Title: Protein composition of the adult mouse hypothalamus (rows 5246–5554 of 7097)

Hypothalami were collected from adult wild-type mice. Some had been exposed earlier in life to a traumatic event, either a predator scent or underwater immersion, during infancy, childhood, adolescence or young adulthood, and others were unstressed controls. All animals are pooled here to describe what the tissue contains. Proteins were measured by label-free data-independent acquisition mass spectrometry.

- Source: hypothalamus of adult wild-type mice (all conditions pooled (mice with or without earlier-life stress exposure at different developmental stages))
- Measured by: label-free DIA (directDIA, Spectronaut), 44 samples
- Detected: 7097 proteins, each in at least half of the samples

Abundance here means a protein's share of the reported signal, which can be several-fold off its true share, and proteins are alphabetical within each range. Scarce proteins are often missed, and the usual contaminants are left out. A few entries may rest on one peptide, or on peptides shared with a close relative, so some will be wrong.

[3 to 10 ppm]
- 2410002F23Rik – RIKEN cDNA 2410002F23 gene
- A0A087WQH8
- Aass – Alpha-aminoadipic semialdehyde synthase, mitochondrial
- Ada – Adenosine deaminase
- Adam15 – Disintegrin and metalloproteinase domain-containing protein 15
- Agpat2 – 1-acyl-sn-glycerol-3-phosphate acyltransferase beta
- Agtpbp1 – Cytosolic carboxypeptidase 1
- Aif1 – Allograft inflammatory factor 1
- Aifm2 – Ferroptosis suppressor protein 1
- Akap6 – A-kinase anchor protein 6
- Alkbh7 – Alpha-ketoglutarate-dependent dioxygenase alkB homolog 7, mitochondrial
- Amigo2 – Amphoterin-induced protein 2
- Anapc7 – Anaphase-promoting complex subunit 7
- Angel2 – Protein angel homolog 2
- Ankfn1 – Ankyrin-repeat and fibronectin type III domain-containing 1
- Ankrd13a – Ankyrin repeat domain-containing protein 13A
- Ankrd29 – Ankyrin repeat domain 29
- Anks1a – Ankyrin repeat and SAM domain-containing protein 1A
- Arb2a – Cotranscriptional regulator ARB2A
- Arfrp1 – ADP-ribosylation factor-related protein 1
- Ascc1 – Activating signal cointegrator 1 complex subunit 1
- Ascc3 – Activating signal cointegrator 1 complex subunit 3
- Atg101 – Autophagy-related protein 101
- Aurkaip1 – Small ribosomal subunit protein mS38
- Bag3 – BAG family molecular chaperone regulator 3
- Bbox1 – Gamma-butyrobetaine dioxygenase
- Bbs5 – BBSome complex member BBS5
- Bicd2 – Protein bicaudal D homolog 2
- Bloc1s4 – Biogenesis of lysosome-related organelles complex 1 subunit 4
- Bnip3 – BCL2/adenovirus E1B 19 kDa protein-interacting protein 3
- Btbd9 – BTB/POZ domain-containing protein 9
- C4b – Complement C4-B
- C5 – Complement C5
- Ca8 – Carbonic anhydrase-related protein
- Cacna1c – Voltage-dependent L-type calcium channel subunit alpha
- Cacng4 – Voltage-dependent calcium channel gamma-4 subunit
- Cacul1 – CDK2-associated and cullin domain-containing protein 1
- Cant1 – Soluble calcium-activated nucleotidase 1
- Card19 – Caspase recruitment domain-containing protein 19
- Caskin2 – Caskin-2
- Ccm2 – Cerebral cavernous malformations protein 2 homolog
- Ccnyl1 – Cyclin-Y-like protein 1
- Cdv3 – Protein CDV3
- Cemip2 – Cell surface hyaluronidase
- Cfap410 – Cilia- and flagella-associated protein 410
- Chadl – Chondroadherin-like protein
- Chic1 – Cysteine-rich hydrophobic domain-containing protein 1
- Chm – Rab proteins geranylgeranyltransferase component A 1
- Chmp2b – Charged multivesicular body protein 2b
- Coa7 – Cytochrome c oxidase assembly factor 7
- Cr1l – Complement component receptor 1-like protein
- Crb2 – Protein crumbs homolog 2
- Crebbp – Histone lysine acetyltransferase CREBBP
- Crlf3 – Cytokine receptor-like factor 3
- Csnk1g1 – Casein kinase I isoform gamma-1
- Ctu1 – Cytoplasmic tRNA 2-thiolation protein 1
- Cyp20a1 – Cytochrome P450 20A1
- Cyp2s1 – Cytochrome P450 2S1
- Cyp4x1 – Cytochrome P450 4X1
- Dctn5 – Dynactin subunit 5
- Dcun1d5 – DCN1-like protein 5
- Ddx20 – Probable ATP-dependent RNA helicase DDX20
- Ddx21 – Nucleolar RNA helicase 2
- Dhrs13 – Dehydrogenase/reductase SDR family member 13
- Disp2 – Protein dispatched homolog 2
- Dnajb5 – DnaJ homolog subfamily B member 5
- Dolpp1 – Dolichyldiphosphatase 1
- Dpagt1 – UDP-N-acetylglucosamine--dolichyl-phosphate N-acetylglucosaminephosphotransferase
- Dusp19 – Dual specificity protein phosphatase 19
- Ece2/Eef1akmt4-Ece2 – Endothelin-converting enzyme 2
- Edc3 – Enhancer of mRNA-decapping protein 3
- Eef1akmt2 – EEF1A lysine methyltransferase 2
- Elac2 – Zinc phosphodiesterase ELAC protein 2
- Elapor2 – Endosome/lysosome-associated apoptosis and autophagy regulator family member 2
- Epg5 – Ectopic P granules protein 5 homolog
- Epha7 – Ephrin type-A receptor 7
- Ephb3 – Ephrin type-B receptor 3
- Eral1 – GTPase Era, mitochondrial
- Ergic3 – Endoplasmic reticulum-Golgi intermediate compartment protein 3
- Exoc6 – Exocyst complex component
- Exosc2 – Exosome complex component RRP4
- Exosc9 – Exosome complex component RRP45
- Fam184a – Family with sequence similarity 184, member A
- Fars2 – Phenylalanine--tRNA ligase, mitochondrial
- Fbxl18 – F-box and leucine-rich repeat protein 18
- Fbxo33 – F-box only protein 33
- Fbxw11 – F-box/WD repeat-containing protein 11
- Fig4 – Polyphosphoinositide phosphatase
- Fip1l1 – Pre-mRNA 3'-end-processing factor FIP1
- Fkbp10 – Peptidyl-prolyl cis-trans isomerase FKBP10
- Fkbp15 – FK506-binding protein 15
- Gar1 – H/ACA ribonucleoprotein complex subunit 1
- Garem1 – GRB2-associated and regulator of MAPK protein
- Gga2 – ADP-ribosylation factor-binding protein GGA2
- Gnl3l – Guanine nucleotide-binding protein-like 3-like protein
- Gnpnat1 – Glucosamine 6-phosphate N-acetyltransferase
- Golga5 – Golgin subfamily A member 5
- Gpr50 – Melatonin-related receptor
- Gramd1a – Protein Aster-A
- Gramd1b – Protein Aster-B
- Grp – Gastrin-releasing peptide
- Gtf2f1 – General transcription factor IIF subunit 1
- Gtf3c5 – General transcription factor 3C polypeptide 5
- Gtpbp4 – GTP-binding protein 4
- Gulp1 – PTB domain-containing engulfment adapter protein 1
- Hbb-bh0/Hbb-bh1 – Hemoglobin subunit beta-H0
- Hddc3 – Guanosine-3',5'-bis(diphosphate) 3'-pyrophosphohydrolase MESH1
- Hdgfl2 – Hepatoma-derived growth factor-related protein 2
- Hhatl – Protein-cysteine N-palmitoyltransferase HHAT-like protein
- Htra1 – Serine protease HTRA1
- Ifitm2 – Interferon-induced transmembrane protein 2
- Ift74 – Intraflagellar transport protein 74 homolog
- Ilkap – Integrin-linked kinase-associated serine/threonine phosphatase 2C
- Inhca – Inhibitor of carbonic anhydrase
- Irs2 – Insulin receptor substrate 2
- Ist1 – IST1 homolog
- Itgb5 – Integrin beta-5
- Itih4 – Inter alpha-trypsin inhibitor, heavy chain 4
- Ivns1abp – Influenza virus NS1A-binding protein homolog
- Kalrn – Kalirin
- Kcnip1 – A-type potassium channel modulatory protein KCNIP1
- Kcnn2 – Small conductance calcium-activated potassium channel protein 2
- Kctd12b – Potassium channel tetramerisation domain containing 12b
- Keap1 – Kelch-like ECH-associated protein 1
- Kpna2 – Importin subunit alpha-1
- Krt8 – Keratin, type II cytoskeletal 8
- Ksr2 – Kinase suppressor of Ras 2
- Lage3 – EKC/KEOPS complex subunit Lage3
- Lhpp – Phospholysine phosphohistidine inorganic pyrophosphate phosphatase
- Lmbrd1 – Lysosomal cobalamin transport escort protein LMBD1
- Lmtk2 – Serine/threonine-protein kinase LMTK2
- Lpin2 – Phosphatidate phosphatase LPIN2
- Lrp11 – Low-density lipoprotein receptor-related protein 11
- Lrp1b – Low-density lipoprotein receptor-related protein 1B
- Lrrc20 – Leucine-rich repeat-containing protein 20
- Lrtm2 – Leucine-rich repeat and transmembrane domain-containing protein 2
- Lum – Lumican
- Maco1 – Macoilin
- Maged2 – Melanoma-associated antigen D1
- Map3k12 – Mitogen-activated protein kinase kinase kinase 12
- Map9 – Microtubule-associated protein 9
- Mcmbp – Mini-chromosome maintenance complex-binding protein
- Med25 – Mediator of RNA polymerase II transcription subunit 25
- Mef2d – Myocyte-specific enhancer factor 2D
- Mettl16 – RNA N(6)-adenosine-methyltransferase METTL16
- Mid2 – Probable E3 ubiquitin-protein ligase MID2
- Mmp17 – Matrix metalloproteinase-17
- Mms19 – MMS19 nucleotide excision repair protein homolog
- Morf4l1 – Mortality factor 4-like protein 1
- Mrm2 – rRNA methyltransferase 2, mitochondrial
- Mrm3 – rRNA methyltransferase 3, mitochondrial
- Mrpl2 – Large ribosomal subunit protein uL2m
- Mrps31 – Small ribosomal subunit protein mS31
- mt-Nd2 – NADH-ubiquinone oxidoreductase chain 2
- Mtif3 – Translation initiation factor IF-3, mitochondrial
- Mtmr10 – Myotubularin-related protein 10
- Mvb12a – Multivesicular body subunit 12A
- Myd88 – Myeloid differentiation primary response protein MyD88
- Myo9a – Unconventional myosin-IXa
- N4bp1 – NEDD4-binding protein 1
- Nat8f1 – N-acetyltransferase 8F1
- Nectin2 – Nectin-2
- Nipa1 – Magnesium transporter NIPA1
- Nmnat2 – Nicotinamide/nicotinic acid mononucleotide adenylyltransferase 2
- Nmnat3 – Nicotinamide/nicotinic acid mononucleotide adenylyltransferase 3
- Nptx2 – Neuronal pentraxin-2
- Nr2f2/Nr2f1 – COUP transcription factor 2
- Nr3c1 – Glucocorticoid receptor
- Nsg2 – Neuronal vesicle trafficking-associated protein 2
- Ntng1 – Netrin-G1
- Nudt18 – 8-oxo-dGDP phosphatase NUDT18
- Nwd2 – NACHT and WD repeat domain-containing protein 2
- Osbpl11 – Oxysterol-binding protein-related protein 11
- Osbpl7 – Oxysterol-binding protein
- Otp – Homeobox protein orthopedia
- Otud7a – ubiquitinyl hydrolase 1
- P33monox – Putative monooxygenase p33MONOX
- P4ha1 – Prolyl 4-hydroxylase subunit alpha-1
- Paat – ATPase PAAT
- Parvb – Beta-parvin
- Paxbp1 – PAX3- and PAX7-binding protein 1
- Pbxip1 – Pre-B-cell leukemia transcription factor-interacting protein 1
- Pcolce – Procollagen C-endopeptidase enhancer 1
- Pde8a – High affinity cAMP-specific and IBMX-insensitive 3',5'-cyclic phosphodiesterase 8A
- Pdf – Peptide deformylase, mitochondrial
- Pdlim7 – PDZ and LIM domain protein 7
- Pdzd11 – PDZ domain-containing protein 11
- Phactr4 – Phosphatase and actin regulator 4
- Phc3/Phc2 – Polyhomeotic-like protein 3
- Phf14 – PHD finger protein 14
- Phlda3 – Pleckstrin homology-like domain family A member 3
- Pias1/Pias2 – E3 SUMO-protein ligase PIAS1
- Pik3r2 – Phosphatidylinositol 3-kinase regulatory subunit beta
- Plekha5 – Pleckstrin homology domain containing, family A member 5
- Plpp4 – Phospholipid phosphatase 4
- Pou6f1 – POU domain, class 6, transcription factor 1
- Ppil2 – RING-type E3 ubiquitin-protein ligase PPIL2
- Prex2 – Phosphatidylinositol 3,4,5-trisphosphate-dependent Rac exchanger 2 protein
- Prickle2 – Prickle-like protein 2
- Prpf39 – Pre-mRNA-processing factor 39
- Prpf4 – U4/U6 small nuclear ribonucleoprotein Prp4
- Prpf40b – Pre-mRNA-processing factor 40 homolog B
- Prph – Peripherin
- Psd – PH and SEC7 domain-containing protein 1
- Ptar1 – Protein prenyltransferase alpha subunit repeat containing 1
- Ptk7 – Inactive tyrosine-protein kinase 7
- Ptpn12 – Tyrosine-protein phosphatase non-receptor type 12
- Ptprj – Receptor-type tyrosine-protein phosphatase eta
- Ptpro – Receptor-type tyrosine-protein phosphatase O
- Q91WE4 – UPF0729 protein C18orf32 homolog
- Ranbp10 – Ran-binding protein 10
- Rbfox3 – RNA binding protein fox-1 homolog 3
- Rbm15b – Putative RNA-binding protein 15B
- Rbm3 – RNA-binding protein 3
- Rbm4b – RNA-binding protein 4B
- Reep3 – Receptor expression-enhancing protein 3
- Reep6 – Receptor expression-enhancing protein 6
- Rela – Transcription factor p65
- Rfesd – Rieske domain-containing protein
- Ric8b – Chaperone Ric-8B
- Rims4 – Regulating synaptic membrane exocytosis protein 4
- Rlig1 – RNA ligase 1
- Rmnd1 – Required for meiotic nuclear division protein 1 homolog
- Rmnd5a – E3 ubiquitin-protein ligase RMND5A
- Rnf181 – E3 ubiquitin-protein ligase RNF181
- Rnf2 – E3 ubiquitin-protein ligase RING2
- Rock1 – Rho-associated protein kinase 1
- Rpap1 – RNA polymerase II-associated protein 1
- Rps6ka3 – Ribosomal protein S6 kinase alpha-3
- Rps6ka4 – Ribosomal protein S6 kinase alpha-4
- Rps6kc1 – Ribosomal protein S6 kinase delta-1
- Rspry1 – RING finger and SPRY domain-containing protein 1
- S2bpcox16 – Cytochrome c oxidase assembly protein COX16 homolog, mitochondrial
- Scly – Selenocysteine lyase
- Scn2b – Sodium channel regulatory subunit beta-2
- Sdf2l1 – Stromal cell-derived factor 2-like protein 1
- Sgce – Epsilon-sarcoglycan
- Sgsh – Heparan N-sulfatase
- Sgsm3 – Small G protein signaling modulator 3
- Sin3a – Paired amphipathic helix protein Sin3a
- Slc22a4 – Solute carrier family 22 member 4
- Slc25a13 – Electrogenic aspartate/glutamate antiporter SLC25A13, mitochondrial
- Slc25a36 – Solute carrier family 25 member 36
- Slc41a1 – Solute carrier family 41 member 1
- Slc41a3 – Solute carrier family 41 member 3
- Slc5a6 – Sodium-dependent multivitamin transporter
- Slc7a4 – Cationic amino acid transporter 4
- Slc9b2 – Sodium/hydrogen exchanger 9B2
- Smad5 – Mothers against decapentaplegic homolog 5
- Smg8 – Nonsense-mediated mRNA decay factor SMG8
- Snrnp27 – U4/U6.U5 small nuclear ribonucleoprotein 27 kDa protein
- Snx11 – Sorting nexin-11
- Snx19 – Sorting nexin-19
- Sos2 – Son of sevenless homolog 2
- Spata2l – Spermatogenesis-associated protein 2-like protein
- Srpk1 – SRSF protein kinase 1
- Ssh2 – Protein phosphatase Slingshot homolog 2
- Sspn – Sarcospan
- St8sia1 – Alpha-N-acetylneuraminide alpha-2,8-sialyltransferase
- Stk38 – Serine/threonine-protein kinase 38
- Strada – STE20-related kinase adapter protein alpha
- Stradb – STE20-related kinase adapter protein beta
- Sytl5 – Synaptotagmin-like protein 5
- Tax1bp1 – Tax1-binding protein 1 homolog
- Tbc1d23 – TBC1 domain family member 23
- Tbc1d4 – TBC1 domain family member 4
- Thoc1 – THO complex subunit 1
- Tiam1 – T cell lymphoma invasion and metastasis 1
- Timm23 – Mitochondrial import inner membrane translocase subunit Tim23
- Timp3 – Metalloproteinase inhibitor 3
- Tmem126b – Complex I assembly factor TMEM126B, mitochondrial
- Tmem130 – Transmembrane protein 130
- Tmem143 – Transmembrane protein 143
- Tmem179 – Transmembrane protein 179
- Tmem214 – Transmembrane protein 214
- Tmem237 – Transmembrane protein 237
- Tnk2 – Activated CDC42 kinase 1
- Tnks – Poly [ADP-ribose] polymerase tankyrase-1
- Toe1 – Target of EGR1 protein 1
- Tor1a – Torsin-1A
- Tp53rkb – EKC/KEOPS complex subunit Tp53rkb
- Tpgs1 – Tubulin polyglutamylase complex subunit 1
- Tpp1 – Tripeptidyl-peptidase 1
- Tram1l1 – Translocating chain-associated membrane protein 1-like 1
- Trmt11 – tRNA (guanine(10)-N(2))-methyltransferase TRMT11
- Trmt2a – tRNA (uracil-5-)-methyltransferase homolog A
- Ttc4 – Tetratricopeptide repeat protein 4
- Ttl – Tubulin--tyrosine ligase
- Tulp3 – Tubby-related protein 3
- Tyw5 – tRNA wybutosine-synthesizing protein 5
- Ubac2 – Ubiquitin-associated domain-containing protein 2
- Ube2f – NEDD8-conjugating enzyme UBE2F
- Ube2r2 – Ubiquitin-conjugating enzyme E2 R2
- Ube3b – Ubiquitin-protein ligase E3B
- Ubxn2b – UBX domain-containing protein 2B
- Ucp3 – Putative mitochondrial transporter UCP3
- Unc119b – Protein unc-119 homolog B
- Unc5d – Netrin receptor UNC5D
- Wdfy2 – WD repeat and FYVE domain-containing protein 2
- Wwp2 – NEDD4-like E3 ubiquitin-protein ligase WWP2
- Xkr6 – XK-related protein 6
- Xpo4 – Exportin-4
- Xylb – Xylulose kinase
- Yipf1 – Protein YIPF1
- Ythdc1 – YTH domain-containing protein 1
- Zcchc17 – Zinc finger CCHC domain-containing protein 17
- Zdbf2 – Zinc finger, DBF-type containing 2
- Zmat2 – Zinc finger matrin-type protein 2
- Znf622 – Cytoplasmic 60S subunit biogenesis factor ZNF622